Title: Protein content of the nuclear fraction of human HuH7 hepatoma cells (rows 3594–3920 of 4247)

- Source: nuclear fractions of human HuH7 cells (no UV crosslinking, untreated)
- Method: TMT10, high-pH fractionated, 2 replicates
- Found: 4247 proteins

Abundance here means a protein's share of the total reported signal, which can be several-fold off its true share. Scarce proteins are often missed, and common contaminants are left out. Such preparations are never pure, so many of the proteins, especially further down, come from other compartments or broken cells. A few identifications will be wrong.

Transcription factor E2F8 (E2F8): 16 ppm, usual location: nucleus; Nuclear distribution protein nudE-like 1 (NDEL1): 16 ppm; Actin nucleation-promoting factor WASL (WASL): 16 ppm, usual location: cytoplasm and cytoskeleton; Copine-1 (CPNE1): 16 ppm; Selenide, water dikinase 1 (SEPHS1): 16 ppm, usual location: cell membrane and nucleus; Leucine-rich repeat and calponin homology domain-containing protein 4 (LRCH4): 15 ppm, usual location: cell membrane; Protein phosphatase 1 regulatory subunit 21 (PPP1R21): 15 ppm, usual location: early endosome; GrpE protein homolog 1, mitochondrial (GRPEL1): 15 ppm, usual location: mitochondrion; Cellular tumor antigen p53 (TP53): 15 ppm; Pre-B-cell leukemia transcription factor 2 (PBX2): 15 ppm, usual location: nucleus; Misshapen-like kinase 1 (MINK1): 15 ppm; Myc proto-oncogene protein (MYC): 15 ppm, usual location: nucleus and nucleoplasm; Nephrocystin-3 (NPHP3): 15 ppm, usual location: cell projection and cilium; Forkhead box protein P1 (FOXP1): 15 ppm, usual location: nucleus; ARF GTPase-activating protein GIT2 (GIT2): 15 ppm; ADP-ribosylation factor GTPase-activating protein 3 (ARFGAP3): 15 ppm, usual location: cytoplasm and Golgi; Zinc finger protein 35 (ZNF35): 15 ppm, usual location: nucleus; Polycomb group RING finger protein 3 (PCGF3): 15 ppm; Syntaxin-binding protein 2 (STXBP2): 15 ppm; Protein FAM83G (FAM83G): 15 ppm, usual location: cytoplasm and cytosol; E3 ubiquitin-protein ligase MIB1 (MIB1): 15 ppm, usual location: cytoplasm and cytoskeleton.
28S ribosomal protein S34, mitochondrial (MRPS34): 15 ppm; Spindlin interactor and repressor of chromatin-binding protein (SPINDOC): 15 ppm, usual location: nucleus and chromosome; Cdc42 effector protein 1 (CDC42EP1): 15 ppm, usual location: endomembrane system and cytoplasm; Ran-binding protein 6 (RANBP6): 15 ppm, usual location: cytoplasm and nucleus; Centrosomal protein of 170 kDa protein B (CEP170B): 15 ppm, usual location: cytoplasm and cytoskeleton; Glucosylceramidase (GBA): 15 ppm; Mitochondrial-processing peptidase subunit beta (PMPCB): 15 ppm, usual location: mitochondrion; Small ribosomal subunit protein eS28 (RPS28): 15 ppm, usual location: cytoplasm and cytosol; Zinc finger HIT domain-containing protein 2 (ZNHIT2): 15 ppm; E3 ubiquitin-protein ligase RNF216 (RNF216): 15 ppm, usual location: cytoplasm and cytoplasmic vesicle; Serine/threonine-protein kinase OSR1 (OXSR1): 15 ppm, usual location: cytoplasm; Transmembrane protein 192 (TMEM192): 15 ppm, usual location: lysosome and late endosome; G-protein-coupled receptor 39 (GPR39): 15 ppm; Cytochrome b-245 chaperone 1 (CYBC1): 15 ppm, usual location: endoplasmic reticulum; CGG triplet repeat-binding protein 1 (CGGBP1): 15 ppm; Beta-parvin (PARVB): 15 ppm; SUMO-1 activating enzyme subunit 1, isoform CRA_a (SAE1): 15 ppm; COP9 signalosome complex subunit 7b (COPS7B): 15 ppm; Small acidic protein (C11orf58): 15 ppm; Acidic leucine-rich nuclear phosphoprotein 32 family member B (ANP32B): 15 ppm, usual location: nucleus and cytoplasm; DNA-directed RNA polymerase III subunit RPC8 (POLR3H): 15 ppm, usual location: nucleus.
Fructose-bisphosphate aldolase C (ALDOC): 15 ppm; Vacuolar protein sorting-associated protein 41 homolog (VPS41): 15 ppm, usual location: endosome membrane and late endosome membrane; E3 ubiquitin-protein ligase RNF220 (RNF220): 14 ppm; Phosphoribosyl pyrophosphate synthase-associated protein 2 (PRPSAP2): 14 ppm; Catenin delta-2 (CTNND2): 14 ppm, usual location: nucleus and cell junction; SH2 domain-containing protein 4A (SH2D4A): 14 ppm, usual location: cytoplasm; 5'-AMP-activated protein kinase subunit gamma-1 (PRKAG1): 14 ppm; Nectin-2 (NECTIN2): 14 ppm, usual location: cell membrane; Geminin (GMNN): 14 ppm; Triosephosphate isomerase (TPI1): 14 ppm, usual location: cytoplasm; Zinc finger and BTB domain-containing protein 43 (ZBTB43): 14 ppm, usual location: nucleus; Sal-like protein 2 (SALL2): 14 ppm, usual location: nucleus; Zinc finger CCCH domain-containing protein 10 (ZC3H10): 14 ppm, usual location: nucleus; Methenyltetrahydrofolate synthase domain-containing protein (MTHFSD): 14 ppm; Estradiol 17-beta-dehydrogenase 2 (HSD17B2): 14 ppm; HAUS augmin-like complex subunit 4 (HAUS4): 14 ppm, usual location: cytoplasm and cytoskeleton; G1/S-specific cyclin-E2 (CCNE2): 14 ppm, usual location: nucleus; Scm-like with four MBT domains protein 1 (SFMBT1): 14 ppm, usual location: nucleus; Protein lin-7 homolog C (LIN7C): 14 ppm, usual location: cell membrane and basolateral cell membrane; Proteasome subunit beta type-4 (PSMB4): 14 ppm, usual location: cytoplasm and nucleus; Na(+)/H(+) exchange regulatory cofactor NHE-RF1 (NHERF1): 14 ppm, usual location: cytoplasm and apical cell membrane.
Zinc finger protein castor homolog 1 (CASZ1): 14 ppm, usual location: nucleus; Transmembrane anterior posterior transformation protein 1 homolog (TAPT1): 14 ppm, usual location: cytoplasm and cytoskeleton; Zinc finger protein 823 (ZNF823): 14 ppm; DNA polymerase kappa (POLK): 14 ppm, usual location: nucleus; Transforming acidic coiled-coil-containing protein 3 (TACC3): 14 ppm, usual location: cytoplasm and cytoskeleton; Mitochondrial ribosome-associated GTPase 1 (MTG1): 14 ppm; GAS2-like protein 1 (GAS2L1): 14 ppm; Cell cycle checkpoint protein RAD1 (RAD1): 14 ppm, usual location: nucleus; Ras-related protein Rab-6B (RAB6B): 14 ppm; Fizzy-related protein homolog (FZR1): 14 ppm; Ribosome quality control complex subunit TCF25 (TCF25): 14 ppm, usual location: nucleus and cytoplasm; Putative lipid scramblase CLPTM1 (CLPTM1): 14 ppm, usual location: membrane; STAGA complex 65 subunit gamma (SUPT7L): 14 ppm, usual location: nucleus; HCG1984214, isoform CRA_a (HCG_1984214): 14 ppm; tRNA pseudouridine synthase Pus10 (PUS10): 14 ppm, usual location: nucleus and cytoplasm; Phosphoglycerate kinase 1 (PGK1): 14 ppm, usual location: cytoplasm and cytosol; 39S ribosomal protein L27, mitochondrial (MRPL27): 14 ppm; Protein Spindly (SPDL1): 14 ppm, usual location: cytoplasm and cytoskeleton; AMMECR1-like protein (AMMECR1L): 14 ppm; m7GpppN-mRNA hydrolase (DCP2): 14 ppm, usual location: cytoplasm and p-body; Zinc finger protein 808 (ZNF808): 14 ppm, usual location: nucleus.
SUMO-specific isopeptidase USPL1 (USPL1): 14 ppm, usual location: nucleus and cajal body; Small ribosomal subunit protein uS14m (MRPS14): 14 ppm, usual location: mitochondrion; Mitochondrial inner membrane protein OXA1L (OXA1L): 14 ppm; Progesterone-induced-blocking factor 1 (PIBF1): 14 ppm; Aconitate hydratase, mitochondrial (ACO2): 14 ppm; Tyrosine-protein kinase Fyn (FYN): 14 ppm, usual location: cytoplasm and nucleus; ORM1-like protein 1 (ORMDL1): 14 ppm; Elongation factor 1-alpha 2 (EEF1A2): 14 ppm, usual location: endoplasmic reticulum; Centrosomal protein 43 (CEP43): 14 ppm, usual location: cytoplasm and cytoskeleton; 26S proteasome non-ATPase regulatory subunit 8 (PSMD8): 14 ppm; Rho guanine nucleotide exchange factor 12 (ARHGEF12): 14 ppm; Methyltransferase-like protein 7B (METTL7B): 14 ppm; Protein lifeguard 3 (TMBIM1): 14 ppm; Trinucleotide repeat-containing gene 6B protein (TNRC6B): 14 ppm; Nuclear migration protein nudC (NUDC): 14 ppm, usual location: cytoplasm and cytoskeleton; Rho guanine nucleotide exchange factor 18 (ARHGEF18): 14 ppm; Striatin-4 (STRN4): 14 ppm; Ras association domain-containing protein 7 (RASSF7): 14 ppm; LanC-like protein 2 (LANCL2): 14 ppm, usual location: nucleus and cytoplasm; Ferroptosis suppressor protein 1 (AIFM2): 14 ppm, usual location: lipid droplet and cell membrane; E3 ubiquitin-protein ligase HUWE1 (HUWE1): 14 ppm, usual location: cytoplasm and nucleus.
mRNA-decapping enzyme 1B (DCP1B): 13 ppm; Acid phosphatase 1, soluble, isoform CRA_d (ACP1): 13 ppm; Hyccin (FAM126A): 13 ppm; Protein Jade-3 (JADE3): 13 ppm; Protein FAM193B (FAM193B): 13 ppm; Asialoglycoprotein receptor 1 (ASGR1): 13 ppm; Zinc transporter 7 (SLC30A7): 13 ppm, usual location: Golgi and cytoplasmic vesicle; Polypeptide N-acetylgalactosaminyltransferase 10 (GALNT10): 13 ppm, usual location: Golgi; Serine/threonine-protein phosphatase 4 regulatory subunit 3A (PPP4R3A): 13 ppm, usual location: cytoplasm and cytoskeleton; Mitochondrial import receptor subunit TOM34 (TOMM34): 13 ppm, usual location: cytoplasm and mitochondrion; Centrosomal protein of 44 kDa (CEP44): 13 ppm, usual location: cytoplasm and cytoskeleton; Coiled-coil domain-containing protein 22 (CCDC22): 13 ppm, usual location: endosome and cytoplasm; Proteasome subunit beta type-3 (PSMB3): 13 ppm, usual location: cytoplasm and nucleus; Testis-expressed sequence 264 protein (TEX264): 13 ppm; mRNA (2'-O-methyladenosine-N(6)-)-methyltransferase (PCIF1): 13 ppm, usual location: nucleus; Calcium-binding and coiled-coil domain-containing protein 2 (CALCOCO2): 13 ppm; Telomerase-binding protein EST1A (SMG6): 13 ppm, usual location: nucleus and nucleolus; Proteasome-associated protein ECM29 homolog (ECPAS): 13 ppm; Protein AF-17 (MLLT6): 13 ppm; Protein diaphanous homolog 3 (DIAPH3): 13 ppm, usual location: cytoplasm and nucleus; Glia maturation factor beta (GMFB): 13 ppm.
Capping protein inhibiting regulator of actin dynamics (KIAA1211): 13 ppm; Pleckstrin homology domain-containing family H member 2 (PLEKHH2): 13 ppm, usual location: cytoplasm and cytoskeleton; Solute carrier family 35 member E1 (SLC35E1): 13 ppm; Collagen alpha-2(V) chain (COL5A2): 13 ppm, usual location: secreted and extracellular space; Protein bicaudal D homolog 2 (BICD2): 13 ppm, usual location: Golgi and cytoplasm; Large ribosomal subunit protein mL44 (MRPL44): 13 ppm, usual location: mitochondrion; SH2/SH3 adapter protein NCK1 (NCK1): 13 ppm, usual location: cytoplasm and endoplasmic reticulum; Aspartate aminotransferase, mitochondrial (GOT2): 13 ppm, usual location: mitochondrion and cell membrane; Ankyrin-1 (ANK1): 13 ppm, usual location: cytoplasm and cytoskeleton; Ferrochelatase, mitochondrial (FECH): 13 ppm; Hepatocyte growth factor-regulated tyrosine kinase substrate (HGS): 13 ppm, usual location: cytoplasm and early endosome membrane; WD repeat domain-containing protein 83 (WDR83): 13 ppm, usual location: cytoplasm and lysosome; Numb-like protein (NUMBL): 13 ppm; Centrosomal protein of 76 kDa (CEP76): 13 ppm, usual location: cytoplasm and cytoskeleton; WD repeat-containing protein 5B (WDR5B): 13 ppm; ENTPD4 protein (ENTPD4): 13 ppm; Ceruloplasmin (CP): 13 ppm; Centrosomal protein of 85 kDa (CEP85): 13 ppm, usual location: cytoplasm and cytoskeleton; Actin-binding LIM protein 3 (ABLIM3): 13 ppm; Stromal membrane-associated protein 1 (SMAP1): 13 ppm, usual location: cell membrane; Histone-arginine methyltransferase CARM1 (CARM1): 13 ppm, usual location: nucleus and cytoplasm.
PHD finger protein 23 (PHF23): 13 ppm; Zinc finger protein 408 (ZNF408): 13 ppm, usual location: nucleus; DNA helicase MCM9 (MCM9): 13 ppm, usual location: nucleus and chromosome; Protein O-linked-mannose beta-1,2-N-acetylglucosaminyltransferase 1 (POMGNT1): 13 ppm, usual location: Golgi; T-box transcription factor TBX3 (TBX3): 13 ppm; Transcription factor SOX-6 (SOX6): 13 ppm, usual location: nucleus and cytoplasm; Protein phosphatase EYA3 (EYA3): 13 ppm, usual location: cytoplasm and nucleus; Roundabout homolog 1 (ROBO1): 13 ppm; Hsp70-binding protein 1 (HSPBP1): 13 ppm; 28S ribosomal protein S11, mitochondrial (MRPS11): 13 ppm; Flt3-interacting zinc finger protein 1 (FIZ1): 13 ppm, usual location: cytoplasm and nucleus; RAF proto-oncogene serine/threonine-protein kinase (RAF1): 12 ppm; GTPase Era, mitochondrial (ERAL1): 12 ppm, usual location: mitochondrion; E3 ubiquitin-protein ligase RNF168 (RNF168): 12 ppm, usual location: nucleus; T-box transcription factor TBX2 (TBX2): 12 ppm, usual location: nucleus; N(G),N(G)-dimethylarginine dimethylaminohydrolase 1 (DDAH1): 12 ppm; 3-hydroxyisobutyryl-CoA hydrolase, mitochondrial (HIBCH): 12 ppm; Poly(ADP-ribose) glycohydrolase (PARG): 12 ppm, usual location: nucleus and cytoplasm; Class A basic helix-loop-helix protein 15 (BHLHA15): 12 ppm, usual location: nucleus; MAP3K12-binding inhibitory protein 1 (MBIP): 12 ppm, usual location: nucleus and cytoplasm; Putative divalent cation/proton antiporter TMEM165 (TMEM165): 12 ppm, usual location: Golgi.
U2 small nuclear ribonucleoprotein auxiliary factor 35 kDa subunit-related protein 2 (ZRSR2): 12 ppm, usual location: nucleus; Deoxyribose-phosphate aldolase (DERA): 12 ppm; DIS3-like exonuclease 1 (DIS3L): 12 ppm, usual location: cytoplasm; Peptidyl-prolyl cis-trans isomerase D (PPID): 12 ppm, usual location: cytoplasm and nucleus; Band 4.1-like protein 4B (EPB41L4B): 12 ppm, usual location: cytoplasm and cell junction; Protein FAM133B (FAM133B): 12 ppm; Calcium-responsive transactivator (SS18L1): 12 ppm, usual location: nucleus and chromosome; Rab11 family-interacting protein 5 (RAB11FIP5): 12 ppm, usual location: cytoplasm and recycling endosome membrane; Phospholipase A-2-activating protein (PLAA): 12 ppm; Hepatocyte nuclear factor 6 (ONECUT1): 12 ppm, usual location: nucleus; Zinc finger and BTB domain-containing protein 34 (ZBTB34): 12 ppm; DNA polymerase subunit gamma-2 (POLG2): 12 ppm, usual location: mitochondrion; Nuclear factor 1 (NFIA): 12 ppm; Hsp90 co-chaperone Cdc37 (CDC37): 12 ppm, usual location: cytoplasm; Ferry endosomal RAB5 effector complex subunit 3 (FERRY3): 12 ppm, usual location: cytoplasm and early endosome; Glucosidase 2 subunit beta (PRKCSH): 12 ppm; Uncharacterized protein C2orf42 (C2orf42): 12 ppm; Receptor-type tyrosine-protein phosphatase gamma (PTPRG): 12 ppm; PRA1 family protein 3 (ARL6IP5): 12 ppm, usual location: endoplasmic reticulum and cell membrane; Homeobox protein Hox-C10 (HOXC10): 12 ppm, usual location: nucleus; Zinc finger protein 865 (ZNF865): 12 ppm, usual location: nucleus.
Zinc finger protein-like 1 (ZFPL1): 12 ppm, usual location: Golgi; LanC-like protein 1 (LANCL1): 12 ppm; Serine/threonine-protein kinase SMG1 (SMG1): 12 ppm; UPF0461 protein C5orf24 (C5orf24): 12 ppm; Innate immunity activator protein (INAVA): 12 ppm, usual location: nucleus and cytoplasm; CCHC-type zinc finger nucleic acid binding protein (CNBP): 12 ppm, usual location: nucleus and cytoplasm; Zinc finger protein Pegasus (IKZF5): 12 ppm, usual location: nucleus; Nuclear autoantigenic sperm protein (NASP): 12 ppm, usual location: cytoplasm and nucleus; Leucine-rich repeat flightless-interacting protein 2 (LRRFIP2): 12 ppm; Zinc finger protein 618 (ZNF618): 12 ppm; Annexin A11 (ANXA11): 12 ppm, usual location: cytoplasm and melanosome; Mitochondrial mRNA pseudouridine synthase RPUSD3 (RPUSD3): 12 ppm, usual location: mitochondrion; Serine/threonine-protein kinase LMTK2 (LMTK2): 12 ppm, usual location: membrane; NKAP domain containing 1 (C11ORF57): 12 ppm; Xylosyltransferase 2 (XYLT2): 12 ppm, usual location: Golgi and secreted; Neutral amino acid transporter B(0) (SLC1A5): 11 ppm; Dynamin-1-like protein (DNM1L): 11 ppm, usual location: cytoplasm and cytosol; Phosphatidylinositol 3,4,5-trisphosphate 5-phosphatase 2 (INPPL1): 11 ppm; Caspase activity and apoptosis inhibitor 1 (CAAP1): 11 ppm; Coatomer subunit gamma-2 (COPG2): 11 ppm, usual location: cytoplasm and cytosol; Mitotic interactor and substrate of PLK1 (MISP): 11 ppm, usual location: cell junction and focal adhesion.
Transcriptional coactivator YAP1 (YAP1): 11 ppm, usual location: cytoplasm and nucleus; Small ribosomal subunit protein uS10m (MRPS10): 11 ppm, usual location: mitochondrion; Eukaryotic translation initiation factor 3 subunit K (EIF3K): 11 ppm; Chitobiosyldiphosphodolichol beta-mannosyltransferase (ALG1): 11 ppm, usual location: endoplasmic reticulum; Zinc finger protein 219 (ZNF219): 11 ppm, usual location: nucleus; Phospholipase B-like 1 (PLBD1): 11 ppm, usual location: lysosome; RNA polymerase II subunit A C-terminal domain phosphatase SSU72 (SSU72): 11 ppm, usual location: nucleus and cytoplasm; Rho GTPase-activating protein 35 (ARHGAP35): 11 ppm, usual location: cytoplasm and cytoskeleton; ARHGAP12 protein (ARHGAP12): 11 ppm; BAG family molecular chaperone regulator 5 (BAG5): 11 ppm; EEF1E1: 11 ppm; Cysteine--tRNA ligase, cytoplasmic (CARS): 11 ppm; Cytochrome b-c1 complex subunit 2, mitochondrial (UQCRC2): 11 ppm; WD repeat domain phosphoinositide-interacting protein 3 (WDR45B): 11 ppm, usual location: preautophagosomal structure and lysosome; E3 ubiquitin-protein ligase RNF25 (RNF25): 11 ppm, usual location: cytoplasm; Alkylglycerol monooxygenase (AGMO): 11 ppm, usual location: endoplasmic reticulum; Tyrosine-protein phosphatase non-receptor type 11 (PTPN11): 11 ppm, usual location: cytoplasm and nucleus; Angio-associated migratory cell protein (AAMP): 11 ppm; Histone-lysine N-methyltransferase KMT5C (KMT5C): 11 ppm, usual location: nucleus and chromosome; Protein fem-1 homolog B (FEM1B): 11 ppm, usual location: cytoplasm and nucleus; Glutamine--fructose-6-phosphate aminotransferase [isomerizing] 1 (GFPT1): 11 ppm.
F-box only protein 3 (FBXO3): 11 ppm, usual location: nucleus; General transcription factor II-I repeat domain-containing protein 1 (GTF2IRD1): 11 ppm; SH3 domain-containing kinase-binding protein 1 (SH3KBP1): 11 ppm; Zinc finger protein 197 (ZNF197): 11 ppm, usual location: nucleus; Target of Myb1 membrane trafficking protein (TOM1): 11 ppm, usual location: cytoplasm and endosome membrane; Elongation factor G, mitochondrial (GFM1): 11 ppm, usual location: mitochondrion; MOB kinase activator 1B (MOB1B): 11 ppm, usual location: cytoplasm and nucleus; Muscleblind-like protein 1 (MBNL1): 11 ppm; Zinc finger protein neuro-d4 (DPF1): 11 ppm; Stromal interaction molecule 2 (STIM2): 11 ppm; Mitochondrial antiviral-signaling protein (MAVS): 11 ppm, usual location: mitochondrion and peroxisome; RANBP2-like and GRIP domain-containing protein 5/6 (RGPD5): 11 ppm, usual location: cytoplasm; Thyrotroph embryonic factor (TEF): 11 ppm, usual location: nucleus; Polymerase delta-interacting protein 2 (POLDIP2): 11 ppm; Methylcytosine dioxygenase TET1 (TET1): 11 ppm, usual location: nucleus and chromosome; Tubulin-folding cofactor B (TBCB): 11 ppm; ER membrane protein complex subunit 8 (EMC8): 11 ppm, usual location: endoplasmic reticulum; Unconventional myosin-XIX (MYO19): 11 ppm, usual location: mitochondrion and cytoplasm; Glutathione peroxidase (GPX4): 11 ppm; Interferon-related developmental regulator 1 (IFRD1): 11 ppm; Transmembrane protein 185B (TMEM185B): 11 ppm, usual location: membrane.
Ubiquitin carboxyl-terminal hydrolase 37 (USP37): 11 ppm, usual location: nucleus and chromosome; NEDD8 ultimate buster 1 (NUB1): 11 ppm; PDZ domain-containing protein GIPC1 (GIPC1): 11 ppm, usual location: cytoplasm and membrane; Protein SCO2 homolog, mitochondrial (SCO2): 11 ppm, usual location: mitochondrion; Stearoyl-CoA desaturase (SCD): 10 ppm, usual location: endoplasmic reticulum; Probable glutamate--tRNA ligase, mitochondrial (EARS2): 10 ppm; Cyclic AMP-dependent transcription factor ATF-2 (ATF2): 10 ppm, usual location: nucleus and cytoplasm; Zinc finger protein 200 (ZNF200): 10 ppm, usual location: nucleus; NADH dehydrogenase [ubiquinone] iron-sulfur protein 4, mitochondrial (NDUFS4): 10 ppm, usual location: mitochondrion; N-acetylglucosamine-1-phosphotransferase subunits alpha/beta (GNPTAB): 10 ppm, usual location: Golgi; Oxysterols receptor LXR-beta (NR1H2): 10 ppm; AP-3 complex subunit sigma-1 (AP3S1): 10 ppm, usual location: Golgi and cytoplasmic vesicle membrane; Membrane cofactor protein (CD46): 10 ppm, usual location: cytoplasmic vesicle and secretory vesicle; Forkhead box protein P2 (FOXP2): 10 ppm; Peroxisome assembly protein 12 (PEX12): 10 ppm; Nucleoside diphosphate kinase (NME4): 10 ppm; A/G-specific adenine DNA glycosylase (MUTYH): 10 ppm; Meiosis arrest female protein 1 (KIAA0430): 10 ppm; Zinc finger protein ZFPM1 (ZFPM1): 10 ppm, usual location: nucleus; Evolutionarily conserved-signaling intermediate in Toll pathway, mitochondrial (ECSIT): 10 ppm; Vang-like protein 1 (VANGL1): 10 ppm, usual location: cell membrane.
Adhesion G protein-coupled receptor L2 (ADGRL2): 10 ppm; Protein kinase C iota type (PRKCI): 10 ppm, usual location: cytoplasm and membrane; Vacuolar protein sorting-associated protein 51 homolog (VPS51): 10 ppm, usual location: Golgi and recycling endosome; Histone acetyltransferase type B catalytic subunit (HAT1): 10 ppm, usual location: nucleus and mitochondrion; Rapamycin-insensitive companion of mTOR (RICTOR): 10 ppm, usual location: cell membrane and endoplasmic reticulum; 2-hydroxyacyl-CoA lyase 1 (HACL1): 10 ppm, usual location: peroxisome; 1-acyl-sn-glycerol-3-phosphate acyltransferase gamma (AGPAT3): 10 ppm, usual location: endoplasmic reticulum and nucleus; Tubulin beta-6 chain (TUBB6): 10 ppm, usual location: cytoplasm and cytoskeleton; Holocytochrome c-type synthase (HCCS): 10 ppm, usual location: mitochondrion and membrane; Coiled-coil domain-containing protein 77 (CCDC77): 10 ppm; Choline/ethanolaminephosphotransferase 1 (CEPT1): 10 ppm, usual location: endoplasmic reticulum and nucleus; Integrin alpha-1 (ITGA1): 10 ppm, usual location: membrane; PH and SEC7 domain-containing protein 3 (PSD3): 10 ppm; Endoribonuclease LACTB2 (LACTB2): 10 ppm, usual location: mitochondrion; Transmembrane protein 223 (TMEM223): 9.9 ppm, usual location: mitochondrion; Protein JTB (JTB): 9.9 ppm, usual location: membrane and mitochondrion; Hepatocyte nuclear factor 3-beta (FOXA2): 9.9 ppm, usual location: nucleus and cytoplasm; Ubiquitin domain-containing protein 1 (UBTD1): 9.9 ppm; Coiled-coil domain-containing protein 6 (CCDC6): 9.8 ppm, usual location: cytoplasm and cytoskeleton; Actin-related protein 2/3 complex subunit 5 (ARPC5): 9.8 ppm, usual location: cytoplasm and cytoskeleton; Acidic fibroblast growth factor intracellular-binding protein (FIBP): 9.8 ppm.
Limbic system-associated membrane protein (LSAMP): 9.8 ppm; Magnesium transporter MRS2 homolog, mitochondrial (MRS2): 9.8 ppm, usual location: mitochondrion; E3 ubiquitin-protein ligase CHFR (CHFR): 9.8 ppm, usual location: nucleus and pml body; Synaptic vesicle membrane protein VAT-1 homolog (VAT1): 9.8 ppm, usual location: cytoplasm and mitochondrion; Atypical kinase COQ8A, mitochondrial (COQ8A): 9.8 ppm, usual location: mitochondrion; Dedicator of cytokinesis protein 6 (DOCK6): 9.8 ppm, usual location: cytoplasm and perinuclear region; Tubulin beta-4B chain (TUBB4B): 9.8 ppm, usual location: cytoplasm and cytoskeleton; Syndetin (VPS50): 9.8 ppm, usual location: recycling endosome and membrane; Zinc finger protein 761 (ZNF761): 9.8 ppm, usual location: nucleus; COP9 signalosome complex subunit 7a (COPS7A): 9.7 ppm, usual location: cytoplasm and nucleus; Vacuolar protein sorting-associated protein 35 (VPS35): 9.7 ppm, usual location: cytoplasm and membrane; Large ribosomal subunit protein uL10m (MRPL10): 9.7 ppm, usual location: mitochondrion; E3 ubiquitin-protein ligase MIB2 (MIB2): 9.7 ppm; Geranylgeranyl transferase type-2 subunit beta (RABGGTB): 9.7 ppm; Epidermal growth factor receptor kinase substrate 8-like protein 2 (EPS8L2): 9.7 ppm, usual location: cytoplasm and cell projection; Growth arrest-specific protein 2 (GAS2): 9.6 ppm; Mitotic checkpoint serine/threonine-protein kinase BUB1 beta (BUB1B): 9.6 ppm, usual location: cytoplasm and nucleus; Probable thioesterase PNKD (PNKD): 9.6 ppm, usual location: cell membrane and mitochondrion; Leukocyte elastase inhibitor (SERPINB1): 9.6 ppm, usual location: secreted and cytoplasm; Probable splicing factor YJU2B (YJU2B): 9.5 ppm, usual location: nucleus; DNA-directed RNA polymerase III subunit RPC7 (POLR3G): 9.5 ppm.
Zinc finger protein 708 (ZNF708): 9.5 ppm, usual location: nucleus; Transcription factor GATA-6 (GATA6): 9.5 ppm, usual location: nucleus; Phosphatidylserine synthase 2 (PTDSS2): 9.4 ppm; Tyrosine-protein phosphatase non-receptor type 23 (PTPN23): 9.4 ppm, usual location: nucleus and cytoplasm; Protein O-glucosyltransferase 2 (POGLUT2): 9.4 ppm, usual location: endoplasmic reticulum; V-type proton ATPase subunit D (ATP6V1D): 9.4 ppm; Grainyhead-like protein 1 homolog (GRHL1): 9.3 ppm, usual location: nucleus; Lethal(2) giant larvae protein homolog 1 (LLGL1): 9.3 ppm; Solute carrier family 38 member 10 (SLC38A10): 9.3 ppm, usual location: membrane; D-3-phosphoglycerate dehydrogenase (PHGDH): 9.3 ppm; Homeobox and leucine zipper protein Homez (HOMEZ): 9.3 ppm, usual location: nucleus; Cell adhesion molecule 4 (CADM4): 9.3 ppm, usual location: membrane.